**Estradiol 17-beta-dehydrogenase (APZ42_027417) in Daphnia magna**

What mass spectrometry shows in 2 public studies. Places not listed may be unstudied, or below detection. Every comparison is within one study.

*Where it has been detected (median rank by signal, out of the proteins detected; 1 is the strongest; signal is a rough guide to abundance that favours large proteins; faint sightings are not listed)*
* gut  #800 of 5000 (1 study)
* whole body  #900 of 4400 (1 study)
* whole organism  #850 of 2300 (1 study)